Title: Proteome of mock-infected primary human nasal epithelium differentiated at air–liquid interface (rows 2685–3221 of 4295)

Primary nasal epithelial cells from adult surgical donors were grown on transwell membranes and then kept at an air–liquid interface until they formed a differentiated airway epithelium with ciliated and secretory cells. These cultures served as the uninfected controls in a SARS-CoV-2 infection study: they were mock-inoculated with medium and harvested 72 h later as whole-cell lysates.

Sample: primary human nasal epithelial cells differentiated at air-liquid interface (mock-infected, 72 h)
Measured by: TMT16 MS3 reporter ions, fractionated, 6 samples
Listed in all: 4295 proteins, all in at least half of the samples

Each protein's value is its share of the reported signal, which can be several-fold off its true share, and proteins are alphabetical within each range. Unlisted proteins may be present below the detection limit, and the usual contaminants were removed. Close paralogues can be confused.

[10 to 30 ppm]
A2ML1 (Alpha-2-macroglobulin-like protein 1); AARSD1 (Alanyl-tRNA editing protein Aarsd1); ABCA13 (ATP-binding cassette sub-family A member 13); ABCB6 (ATP-binding cassette sub-family B member 6); ABHD6 (Monoacylglycerol lipase ABHD6); ABR (Active breakpoint cluster region-related protein); ACAD11 (Acyl-CoA dehydrogenase family member 11); ACAD8 (Isobutyryl-CoA dehydrogenase, mitochondrial); ACBD5 (Acyl-CoA-binding domain-containing protein 5); ACOT8 (Acyl-coenzyme A thioesterase 8); ADAM17 (Disintegrin and metalloproteinase domain-containing protein 17); ADAM28 (Disintegrin and metalloproteinase domain-containing protein 28); ADPGK (ADP-dependent glucokinase).
AGFG1 (Arf-GAP domain and FG repeat-containing protein 1); AGO1/AGO3/AGO4 (Protein argonaute-1); AGPAT3 (1-acyl-sn-glycerol-3-phosphate acyltransferase gamma); AGRN (Agrin); AHCYL2 (Adenosylhomocysteinase 3); AK4 (Adenylate kinase 4, mitochondrial); AKAP10 (A-kinase anchor protein 10, mitochondrial); ALDH1L1 (Cytosolic 10-formyltetrahydrofolate dehydrogenase); ALG5 (Dolichyl-phosphate beta-glucosyltransferase); ALMS1 (Centrosome-associated protein ALMS1); ANKRD35 (Ankyrin repeat domain-containing protein 35); ANKRD42 (Ankyrin repeat domain-containing protein 42); ANO6 (Anoctamin-6).
ANXA9 (Annexin A9); APOOL (MICOS complex subunit MIC27); AQR (RNA helicase aquarius); ARFGAP1 (ADP-ribosylation factor GTPase-activating protein 1); ARHGAP12 (Rho GTPase-activating protein 12); ARHGAP23 (Rho GTPase-activating protein 23); ARHGEF7 (Rho guanine nucleotide exchange factor 7); ARID1A (AT-rich interactive domain-containing protein 1A); ARL1 (ADP-ribosylation factor-like protein 1); ASH2L (Set1/Ash2 histone methyltransferase complex subunit ASH2); ASPSCR1 (Tether containing UBX domain for GLUT4); ATG3 (Ubiquitin-like-conjugating enzyme ATG3); ATP6V1B1 (V-type proton ATPase subunit B, kidney isoform).
ATXN2 (Ataxin-2); BABAM1 (BRISC and BRCA1-A complex member 1); BAD (Bcl2-associated agonist of cell death); BAG1 (BAG family molecular chaperone regulator 1); BBS4 (BBSome complex member BBS4); BCAR1 (Breast cancer anti-estrogen resistance protein 1); BDH1 (D-beta-hydroxybutyrate dehydrogenase, mitochondrial); BICDL2 (BICD family-like cargo adapter 2); BID (BH3-interacting domain death agonist); BRCC3 (Lys-63-specific deubiquitinase BRCC36); BRD4 (Bromodomain-containing protein 4); BTF3L4 (Transcription factor BTF3 homolog 4); C11orf52 (Uncharacterized protein C11orf52).
C2CD3 (C2 domain-containing protein 3); C2orf49 (Ashwin); CALD1 (Caldesmon); CASP7 (Caspase-7); CBR4 (3-oxoacyl-[acyl-carrier-protein] reductase); CCDC102A (Coiled-coil domain-containing protein 102A); CCDC134 (Coiled-coil domain-containing protein 134); CCDC86 (Coiled-coil domain-containing protein 86); CCDC93 (Coiled-coil domain-containing protein 93); CD2BP2 (CD2 antigen cytoplasmic tail-binding protein 2); CD82 (CD82 antigen); CDS2 (Phosphatidate cytidylyltransferase 2); CELSR1 (Cadherin EGF LAG seven-pass G-type receptor 1).
CEP57 (Centrosomal protein of 57 kDa); CFAP100 (Cilia- and flagella-associated protein 100); CFAP107 (Cilia- and flagella-associated protein 107); CFAP43 (Cilia- and flagella-associated protein 43); CFAP44 (Cilia- and flagella-associated protein 44); CFAP96 (Cilia-and flagella-associated protein 96); CFAP97 (Cilia- and flagella-associated protein 97); CFDP1 (Craniofacial development protein 1); CHCHD2/CHCHD2P9 (Coiled-coil-helix-coiled-coil-helix domain-containing protein 2); CHLSN (Protein cholesin); CHST9 (Carbohydrate sulfotransferase 9); CIAO1 (Probable cytosolic iron-sulfur protein assembly protein CIAO1); CLASP2 (CLIP-associating protein 2).
CLN5 (Bis(monoacylglycero)phosphate synthase CLN5); CLPP (ATP-dependent Clp protease proteolytic subunit, mitochondrial); CLYBL (Citramalyl-CoA lyase, mitochondrial); COG4 (Conserved oligomeric Golgi complex subunit 4); COG7 (Conserved oligomeric Golgi complex subunit 7); COG8 (Conserved oligomeric Golgi complex subunit 8); COMMD6 (COMM domain-containing protein 6); CORO2A (Coronin-2A); COX7C (Cytochrome c oxidase subunit 7C, mitochondrial); CPNE2 (Copine-2); CRABP2 (Cellular retinoic acid-binding protein 2); CRAT (Carnitine O-acetyltransferase); CRELD2 (Protein disulfide isomerase CRELD2).
CRNKL1 (Crooked neck-like protein 1); CRYBG1 (Beta/gamma crystallin domain-containing protein 1); CSK (Tyrosine-protein kinase CSK); CSPP1 (Centrosome and spindle pole-associated protein 1); CTR9 (RNA polymerase-associated protein CTR9 homolog); CZIB (CXXC motif containing zinc binding protein); D2HGDH (D-2-hydroxyglutarate dehydrogenase, mitochondrial); DAP3 (Small ribosomal subunit protein mS29); DCTPP1 (dCTP pyrophosphatase 1); DDB2 (DNA damage-binding protein 2); DDX11L8/DDX11/DDX12P (Putative ATP-dependent DNA helicase DDX11-like protein 8); DGKZ (Diacylglycerol kinase zeta); DGUOK (Deoxyguanosine kinase, mitochondrial).
DHRS1 (Dehydrogenase/reductase SDR family member 1); DIDO1 (Death-inducer obliterator 1); DIS3L2 (DIS3-like exonuclease 2); DLGAP4 (Disks large-associated protein 4); DNAAF3 (Dynein axonemal assembly factor 3); DNAAF4 (Dynein axonemal assembly factor 4); DNAH3 (Dynein axonemal heavy chain 3); DNAI3 (Dynein axonemal intermediate chain 3); DNAI7 (Dynein axonemal intermediate chain 7); DNAJA3 (DnaJ homolog subfamily A member 3, mitochondrial); DNAJB2 (DnaJ homolog subfamily B member 2); DNAJC1 (DnaJ homolog subfamily C member 1); DNAJC13 (DnaJ homolog subfamily C member 13).
DNAJC19 (Mitochondrial import inner membrane translocase subunit TIM14); DNAJC5 (DnaJ homolog subfamily C member 5); DOCK7 (Dedicator of cytokinesis protein 7); DPYSL3 (Dihydropyrimidinase-related protein 3); DSG3 (Desmoglein-3); DTYMK (Thymidylate kinase); EBP (3-beta-hydroxysteroid-Delta(8),Delta(7)-isomerase); ECE1 (Endothelin-converting enzyme 1); EDRF1 (Erythroid differentiation-related factor 1); EIF1/EIF1B (Eukaryotic translation initiation factor 1); EIF2B5 (Translation initiation factor eIF2B subunit epsilon); EIF3G (Eukaryotic translation initiation factor 3 subunit G); EIF4G3 (Eukaryotic translation initiation factor 4 gamma 3).
EMC10 (ER membrane protein complex subunit 10); EML1 (Echinoderm microtubule-associated protein-like 1); EML3 (Echinoderm microtubule-associated protein-like 3); EPB41 (Protein 4.1); EPHB2 (Ephrin type-B receptor 2); EPN2 (Epsin-2); ERGIC2 (Endoplasmic reticulum-Golgi intermediate compartment protein 2); EXOC2 (Exocyst complex component 2); EXOSC10 (Exosome complex component 10); EYA2 (Protein phosphatase EYA2); FAH (Fumarylacetoacetase); FAM107B (Protein FAM107B); FAM136A (Protein FAM136A).
FAM81B (Protein FAM81B); FAS (Tumor necrosis factor receptor superfamily member 6); FBXL8 (F-box/LRR-repeat protein 8); FBXO2 (F-box only protein 2); FEN1 (Flap endonuclease 1); FER1L5 (Fer-1-like protein 5); FGGY (FGGY carbohydrate kinase domain-containing protein); FKBP2 (Peptidyl-prolyl cis-trans isomerase FKBP2); FKBP9 (Peptidyl-prolyl cis-trans isomerase FKBP9); FLYWCH2 (FLYWCH family member 2); FNBP1L (Formin-binding protein 1-like); FRK (Tyrosine-protein kinase FRK); FRMD8 (FERM domain-containing protein 8).
FTSJ3 (pre-rRNA 2'-O-ribose RNA methyltransferase FTSJ3); GAK (Cyclin-G-associated kinase); GAL3ST2 (Galactose-3-O-sulfotransferase 2); GALNT4 (Polypeptide N-acetylgalactosaminyltransferase 4); GAMT (Guanidinoacetate N-methyltransferase); GATAD2A (Transcriptional repressor p66-alpha); GATB (Glutamyl-tRNA(Gln) amidotransferase subunit B, mitochondrial); GATM (Glycine amidinotransferase, mitochondrial); GET4 (Golgi to ER traffic protein 4 homolog); GLYR1 (Cytokine-like nuclear factor N-PAC); GPHN (Gephyrin); GPX2 (Glutathione peroxidase 2); GRIPAP1 (GRIP1-associated protein 1).
GRWD1 (Glutamate-rich WD repeat-containing protein 1); GSDMB (Gasdermin-B); GSDMD (Gasdermin-D); GSK3A (Glycogen synthase kinase-3 alpha); GSTM2/GSTM4/GSTM1/… (Glutathione S-transferase Mu 2); GTF2F1 (General transcription factor IIF subunit 1); GTF2F2 (General transcription factor IIF subunit 2); GTPBP4 (GTP-binding protein 4); HDAC1 (Histone deacetylase 1); HDAC6 (Protein deacetylase HDAC6); HDHD2 (Haloacid dehalogenase-like hydrolase domain-containing protein 2); HDHD5 (Haloacid dehalogenase-like hydrolase domain-containing 5); HERC4 (Probable E3 ubiquitin-protein ligase HERC4).
HMGCS1 (Hydroxymethylglutaryl-CoA synthase, cytoplasmic); HMGN5 (High mobility group nucleosome-binding domain-containing protein 5); HMOX2 (Heme oxygenase 2); HSPA14 (Heat shock 70 kDa protein 14); HTATIP2 (Protein HTATIP2); HTRA2 (Serine protease HTRA2, mitochondrial); IFT70A (Intraflagellar transport protein 70A); IGFBP7 (Insulin-like growth factor-binding protein 7); IMPACT (Protein IMPACT); IQCG (Dynein regulatory complex protein 9); IQCK (IQ domain-containing protein K); IQUB (IQ motif and ubiquitin-like domain-containing protein); ISG20 (Interferon-stimulated gene 20 kDa protein).
ITGB6 (Integrin beta-6); ITPA (Inosine triphosphate pyrophosphatase); JHY (Jhy protein homolog); KCMF1 (E3 ubiquitin-protein ligase KCMF1); KDM3B (Lysine-specific demethylase 3B); KDSR (3-ketodihydrosphingosine reductase); KIAA0930 (Uncharacterized protein KIAA0930); KIF1B (Kinesin-like protein KIF1B); KLC2 (Kinesin light chain 2); KLK10 (Kallikrein-10); KPNA1 (Importin subunit alpha-5); KPNA4 (Importin subunit alpha-3); LAGE3 (EKC/KEOPS complex subunit LAGE3).
LARP4 (La-related protein 4); LARP7 (La-related protein 7); LCA5 (Lebercilin); LCLAT1 (Lysocardiolipin acyltransferase 1); LDLRAD1 (Low-density lipoprotein receptor class A domain-containing protein 1); LEMD2 (LEM domain-containing protein 2); LGMN (Legumain); LLGL1 (Lethal(2) giant larvae protein homolog 1); LNPEP (Leucyl-cystinyl aminopeptidase); LRP1 (Prolow-density lipoprotein receptor-related protein 1); LSM3 (U6 snRNA-associated Sm-like protein LSm3); LSP1 (Lymphocyte-specific protein 1); LSR (Lipolysis-stimulated lipoprotein receptor).
LYZ (Lysozyme C); M6PR (Cation-dependent mannose-6-phosphate receptor); MACROD1 (ADP-ribose glycohydrolase MACROD1); MAD1L1 (Mitotic spindle assembly checkpoint protein MAD1); MAGT1 (Dolichyl-diphosphooligosaccharide--protein glycosyltransferase subunit MAGT1); MAN2B2 (Epididymis-specific alpha-mannosidase); MAN2C1 (Alpha-mannosidase 2C1); MANF (Mesencephalic astrocyte-derived neurotrophic factor); MAP1S (Microtubule-associated protein 1S); MAP2 (Microtubule-associated protein 2); MAPK14 (Mitogen-activated protein kinase 14); MARCKSL1 (MARCKS-related protein); MARK2 (Serine/threonine-protein kinase MARK2).
MBP (Myelin basic protein); MEAK7 (MTOR-associated protein MEAK7); MEPCE (7SK snRNA methylphosphate capping enzyme); METAP1 (Methionine aminopeptidase 1); MFAP1 (Microfibrillar-associated protein 1); MICALL2 (MICAL-like protein 2); MIEN1 (Migration and invasion enhancer 1); MINK1 (Misshapen-like kinase 1); MMAB (Corrinoid adenosyltransferase MMAB); MOB4 (MOB-like protein phocein); MOCS3 (Adenylyltransferase and sulfurtransferase MOCS3); MON2 (Protein MON2 homolog); MROH1 (Maestro heat-like repeat-containing protein family member 1).
MRPL1 (Large ribosomal subunit protein uL1m); MRPL13 (Large ribosomal subunit protein uL13m); MRPL16 (Large ribosomal subunit protein uL16m); MRPL28 (Large ribosomal subunit protein bL28m); MRPL35 (Large ribosomal subunit protein bL35m); MRPL45 (Large ribosomal subunit protein mL45); MRPL55 (Large ribosomal subunit protein mL55); MRPS30 (Large ribosomal subunit protein mL65); MRPS7 (Small ribosomal subunit protein uS7m); MSH6 (DNA mismatch repair protein Msh6); MSMO1 (Methylsterol monooxygenase 1); MTA1 (Metastasis-associated protein MTA1); MTARC1 (Mitochondrial amidoxime-reducing component 1).
MTM1 (Myotubularin); MTMR1 (Phosphatidylinositol-3-phosphate phosphatase MTMR1); MTMR3 (Phosphatidylinositol-3,5-bisphosphate 3-phosphatase MTMR3); MTPN (Myotrophin); MVD (Diphosphomevalonate decarboxylase); MYD88 (Myeloid differentiation primary response protein MyD88); MYO18A (Unconventional myosin-XVIIIa); NADK2 (NAD kinase 2, mitochondrial); NAT1 (Arylamine N-acetyltransferase 1); NAT14 (Probable N-acetyltransferase 14); NCBP3 (Nuclear cap-binding protein subunit 3); NCK1 (SH2/SH3 adapter protein NCK1); NDC1 (Nucleoporin NDC1).
NDUFB4 (NADH dehydrogenase [ubiquinone] 1 beta subcomplex subunit 4); NDUFB8 (NADH dehydrogenase [ubiquinone] 1 beta subcomplex subunit 8, mitochondrial); NDUFS8 (NADH dehydrogenase [ubiquinone] iron-sulfur protein 8, mitochondrial); NECAP1 (Adaptin ear-binding coat-associated protein 1); NELFA (Negative elongation factor A); NELFB (Negative elongation factor B); NFS1 (Cysteine desulfurase); NFU1 (NFU1 iron-sulfur cluster scaffold homolog, mitochondrial); NLRX1 (NLR family member X1); NMRAL1 (NmrA-like family domain-containing protein 1); NPC1 (NPC intracellular cholesterol transporter 1); NRBP1 (Nuclear receptor-binding protein); NTPCR (Cancer-related nucleoside-triphosphatase).
NUB1 (NEDD8 ultimate buster 1); NUBPL (Iron-sulfur cluster transfer protein NUBPL); NUDT14 (Uridine diphosphate glucose pyrophosphatase NUDT14); NUDT19 (Acyl-coenzyme A diphosphatase NUDT19); NUMB (Protein numb homolog); NUMBL (Numb-like protein); NUP160 (Nuclear pore complex protein Nup160); NUP188 (Nucleoporin NUP188); NUP214 (Nuclear pore complex protein Nup214); NUP62 (Nuclear pore glycoprotein p62); OGT (UDP-N-acetylglucosamine--peptide N-acetylglucosaminyltransferase 110 kDa subunit); OPA3 (Optic atrophy 3 protein); PACS1 (Phosphofurin acidic cluster sorting protein 1).
PAF1 (RNA polymerase II-associated factor 1 homolog); PAIP1 (Polyadenylate-binding protein-interacting protein 1); PANK2 (Pantothenate kinase 2, mitochondrial); PAPOLA (Poly(A) polymerase alpha); PARD3 (Partitioning defective 3 homolog); PARP9 (Protein mono-ADP-ribosyltransferase PARP9); PAWR (PRKC apoptosis WT1 regulator protein); PBRM1 (Protein polybromo-1); PBXIP1 (Pre-B-cell leukemia transcription factor-interacting protein 1); PDE12 (2',5'-phosphodiesterase 12); PDHX (Pyruvate dehydrogenase protein X component, mitochondrial); PDS5A (Sister chromatid cohesion protein PDS5 homolog A); PDZD11 (PDZ domain-containing protein 11).
PEA15 (Astrocytic phosphoprotein PEA-15); PFDN4 (Prefoldin subunit 4); PFKFB2 (6-phosphofructo-2-kinase/fructose-2,6-bisphosphatase 2); PHKA1 (Phosphorylase b kinase regulatory subunit alpha, skeletal muscle isoform); PIGK (GPI-anchor transamidase); PIGQ (Phosphatidylinositol N-acetylglucosaminyltransferase subunit Q); PITHD1 (PITH domain-containing protein 1); PKN2 (Serine/threonine-protein kinase N2); PLBD2 (Putative phospholipase B-like 2); PLCB3 (1-phosphatidylinositol 4,5-bisphosphate phosphodiesterase beta-3); PLCD1 (1-phosphatidylinositol 4,5-bisphosphate phosphodiesterase delta-1); PLEKHA7 (Pleckstrin homology domain-containing family A member 7); PLXNB1 (Plexin-B1).
PMVK (Phosphomevalonate kinase); PNP (Purine nucleoside phosphorylase); POFUT1 (GDP-fucose protein O-fucosyltransferase 1); POFUT2 (GDP-fucose protein O-fucosyltransferase 2); POLD3 (DNA polymerase delta subunit 3); POLR1C (DNA-directed RNA polymerases I and III subunit RPAC1); POLR2B (DNA-directed RNA polymerase II subunit RPB2); PPIG (Peptidyl-prolyl cis-trans isomerase G); PPP1R13L (RelA-associated inhibitor); PPP1R21 (Protein phosphatase 1 regulatory subunit 21); PRCP (Lysosomal Pro-X carboxypeptidase); PREB (Guanine nucleotide-exchange factor SEC12); PRP4K (Serine/threonine-protein kinase PRP4 homolog).
PRPF3 (U4/U6 small nuclear ribonucleoprotein Prp3); PRPF4 (U4/U6 small nuclear ribonucleoprotein Prp4); PRRC2A (Protein PRRC2A); PSPH (Phosphoserine phosphatase); PTDSS1 (Phosphatidylserine synthase 1); PTER (N-acetyltaurine hydrolase); PTPRF (Receptor-type tyrosine-protein phosphatase F); PTPRK (Receptor-type tyrosine-protein phosphatase kappa); PUM1 (Pumilio homolog 1); QSOX1 (Sulfhydryl oxidase 1); RAB27B (Ras-related protein Rab-27B); RAB34 (Ras-related protein Rab-34); RAB3GAP1 (Rab3 GTPase-activating protein catalytic subunit).
RABGEF1 (Rab5 GDP/GTP exchange factor); RALB (Ras-related protein Ral-B); RAP1GDS1 (Rap1 GTPase-GDP dissociation stimulator 1); RARS2 (Probable arginine--tRNA ligase, mitochondrial); RBMS1 (RNA-binding motif, single-stranded-interacting protein 1); RBX1 (E3 ubiquitin-protein ligase RBX1); REL (Proto-oncogene c-Rel); RELA (Transcription factor p65); RELCH (RAB11-binding protein RELCH); RGPD8/RGPD5 (RANBP2-like and GRIP domain-containing protein 8); RHOC (Rho-related GTP-binding protein RhoC); RHOG (Rho-related GTP-binding protein RhoG); RHPN2 (Rhophilin-2).
RIBC1 (RIB43A-like with coiled-coils protein 1); RIC8A (Chaperone Ric-8A); RINT1 (RAD50-interacting protein 1); RMDN3 (Regulator of microtubule dynamics protein 3); RNASEL (2-5A-dependent ribonuclease); RNF20 (E3 ubiquitin-protein ligase BRE1A); RNF40 (E3 ubiquitin-protein ligase BRE1B); RNMT (mRNA cap guanine-N(7) methyltransferase); ROCK1 (Rho-associated protein kinase 1); RP2 (Protein XRP2); RPA2 (Replication protein A 32 kDa subunit); RPGR (X-linked retinitis pigmentosa GTPase regulator); RRP12 (RRP12-like protein).
RRP36 (Ribosomal RNA processing protein 36 homolog); RRS1 (Ribosome biogenesis regulatory protein homolog); RSU1 (Ras suppressor protein 1); SCO2 (Protein SCO2 homolog, mitochondrial); SCYL2 (SCY1-like protein 2); SDR16C5 (Epidermal retinol dehydrogenase 2); SEC24D (Protein transport protein Sec24D); SEH1L (Nucleoporin SEH1); SELENOH (Selenoprotein H); SEPHS1 (Selenide, water dikinase 1); SEPTIN6 (Septin-6); SERF2 (Small EDRK-rich factor 2); SERINC1 (Serine incorporator 1).
SERPINA3 (Alpha-1-antichymotrypsin); SETD3 (Actin-histidine N-methyltransferase); SFXN2 (Sideroflexin-2); SIGIRR (Single Ig IL-1-related receptor); SIGMAR1 (Sigma non-opioid intracellular receptor 1); SLC23A1 (Solute carrier family 23 member 1); SLC25A20 (Mitochondrial carnitine/acylcarnitine carrier protein); SLC44A1 (Choline transporter-like protein 1); SMARCD2 (SWI/SNF-related matrix-associated actin-dependent regulator of chromatin subfamily D member 2); SNAP23 (Synaptosomal-associated protein 23); SNRPC (U1 small nuclear ribonucleoprotein C); SNW1 (SNW domain-containing protein 1); SNX4 (Sorting nexin-4).
SNX5 (Sorting nexin-5); SORBS2 (Sorbin and SH3 domain-containing protein 2); SORL1 (Sortilin-related receptor); SP1 (Transcription factor Sp1); SP3 (Transcription factor Sp3); SPEF2 (Sperm flagellar protein 2); SPRYD4 (SPRY domain-containing protein 4); SRA1 (Steroid receptor RNA activator 1); SRPRA (Signal recognition particle receptor subunit alpha); SRPRB (Signal recognition particle receptor subunit beta); SRSF11 (Serine/arginine-rich splicing factor 11); SSR4 (Translocon-associated protein subunit delta); ST14 (Suppressor of tumorigenicity 14 protein).
STAG2/STAG1 (Cohesin subunit SA-2); STAM2 (Signal transducing adapter molecule 2); STBD1 (Starch-binding domain-containing protein 1); STEAP3 (Metalloreductase STEAP3); STIM1 (Stromal interaction molecule 1); STK11IP (Serine/threonine-protein kinase 11-interacting protein); STK3/STK4 (Serine/threonine-protein kinase 3); STMND1 (Stathmin domain-containing protein 1); STRN (Striatin); STX12 (Syntaxin-12); SUGP2 (SURP and G-patch domain-containing protein 2); SYAP1 (Synapse-associated protein 1); SYMPK (Symplekin).
SYNPO (Synaptopodin); SYVN1 (E3 ubiquitin-protein ligase synoviolin); TAGLN (Transgelin); TAP1 (Antigen peptide transporter 1); TAX1BP1 (Tax1-binding protein 1); TBC1D17 (TBC1 domain family member 17); TBC1D2 (TBC1 domain family member 2A); TBC1D22A (TBC1 domain family member 22A); TBC1D24 (TBC1 domain family member 24); TBK1 (Serine/threonine-protein kinase TBK1); TBL1XR1 (F-box-like/WD repeat-containing protein TBL1XR1); TBRG4 (FAST kinase domain-containing protein 4); TGFBI (Transforming growth factor-beta-induced protein ig-h3).
TGOLN2 (Trans-Golgi network integral membrane protein 2); THNSL2 (Threonine synthase-like 2); THOC2 (THO complex subunit 2); THUMPD3 (tRNA (guanine(6)-N(2))-methyltransferase THUMP3); TIA1 (Cytotoxic granule associated RNA binding protein TIA1); TIGAR (Fructose-2,6-bisphosphatase TIGAR); TM7SF2 (Delta(14)-sterol reductase TM7SF2); TM9SF3 (Transmembrane 9 superfamily member 3); TMCO1 (Calcium load-activated calcium channel); TMEM165 (Putative divalent cation/proton antiporter TMEM165); TMEM214 (Transmembrane protein 214); TMEM237 (Transmembrane protein 237); TMEM63A (Mechanosensitive cation channel TMEM63A).
TMEM67 (Meckelin); TMEM68 (DGAT1/2-independent enzyme synthesizing storage lipids); TMEM87A (Transmembrane protein 87A); TMPRSS11D (Transmembrane protease serine 11D); TMX3 (Protein disulfide-isomerase TMX3); TNFAIP8L1/TNFAIP8L3 (Tumor necrosis factor alpha-induced protein 8-like protein 1); TNPO3 (Transportin-3); TP53BP2 (Apoptosis-stimulating of p53 protein 2); TRAF4 (TNF receptor-associated factor 4); TRAFD1 (TRAF-type zinc finger domain-containing protein 1); TRAPPC3 (Trafficking protein particle complex subunit 3); TRAPPC5 (Trafficking protein particle complex subunit 5); TRAPPC8 (Trafficking protein particle complex subunit 8).
TRIM3 (Tripartite motif-containing protein 3); TRIOBP (TRIO and F-actin-binding protein); TRIP12 (E3 ubiquitin-protein ligase TRIP12); TSPAN13/TSPAN31 (Tetraspanin-13); TSPAN6 (Tetraspanin-6); TTC39C (Tetratricopeptide repeat protein 39C); TUBG1/TUBG2 (Tubulin gamma-1 chain); TWF2 (Twinfilin-2); UBAC1 (Ubiquitin-associated domain-containing protein 1); UBAP2 (Ubiquitin-associated protein 2); UBE3A (Ubiquitin-protein ligase E3A); UBQLN1 (Ubiquilin-1); UBXN6 (UBX domain-containing protein 6).
UCHL5 (Ubiquitin carboxyl-terminal hydrolase isozyme L5); UNC119B (Protein unc-119 homolog B); UPK3BL2/UPK3BL1 (Uroplakin-3b-like protein 2); UQCC1 (Ubiquinol-cytochrome c reductase complex assembly factor 1); UQCC2 (Ubiquinol-cytochrome c reductase complex assembly factor 2); USP47 (Ubiquitin carboxyl-terminal hydrolase 47); VAC14 (Protein VAC14 homolog); VANGL1 (Vang-like protein 1); VPS26B (Vacuolar protein sorting-associated protein 26B); VPS28 (Vacuolar protein sorting-associated protein 28 homolog); VPS33A (Vacuolar protein sorting-associated protein 33A); VPS36 (Vacuolar protein-sorting-associated protein 36); VRK1 (Serine/threonine-protein kinase VRK1).
VWA3A (von Willebrand factor A domain-containing protein 3A); WASHC5 (WASH complex subunit 5); WDFY3 (WD repeat and FYVE domain-containing protein 3); WDR44 (WD repeat-containing protein 44); WNT7B (Protein Wnt-7b); YTHDC1 (YTH domain-containing protein 1); ZBBX (Zinc finger B-box domain-containing protein 1); ZC3H4 (Zinc finger CCCH domain-containing protein 4); ZCCHC8 (Zinc finger CCHC domain-containing protein 8); ZDHHC5 (Palmitoyltransferase ZDHHC5); ZW10 (Centromere/kinetochore protein zw10 homolog).

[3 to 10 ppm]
AARS2 (Alanine--tRNA ligase, mitochondrial); ADNP (Activity-dependent neuroprotector homeobox protein); BBS9 (Protein PTHB1); BPTF (Nucleosome-remodeling factor subunit BPTF); C2CD2L (Phospholipid transfer protein C2CD2L); CACHD1 (VWFA and cache domain-containing protein 1); CAMK2G (Calcium/calmodulin-dependent protein kinase type II subunit gamma); DCAKD (Dephospho-CoA kinase domain-containing protein); EMC7/OR4K1 (Endoplasmic reticulum membrane protein complex subunit 7); ERBIN (Erbin); FAM120B (Constitutive coactivator of peroxisome proliferator-activated receptor gamma); HAT1 (Histone acetyltransferase type B catalytic subunit); HTT (Huntingtin); IQCD (Dynein regulatory complex protein 10); KIAA2013 (Uncharacterized protein KIAA2013); LYPD3 (Ly6/PLAUR domain-containing protein 3); MANBA (Beta-mannosidase); MLYCD (Malonyl-CoA decarboxylase, mitochondrial); MRRF (Ribosome-recycling factor, mitochondrial); NBN (Nibrin); PAFAH2 (Platelet-activating factor acetylhydrolase 2, cytoplasmic).
PEF1 (Peflin); PSME4 (Proteasome activator complex subunit 4); RRAGA/RRAGB (Ras-related GTP-binding protein A); SCAF4 (SR-related and CTD-associated factor 4); SLAIN2 (SLAIN motif-containing protein 2); SLC30A9 (Proton-coupled zinc antiporter SLC30A9, mitochondrial); SNX27 (Sorting nexin-27); TIPRL (TIP41-like protein); TRAM1 (Translocating chain-associated membrane protein 1); TSPAN8 (Tetraspanin-8); VTI1B (Vesicle transport through interaction with t-SNAREs homolog 1B).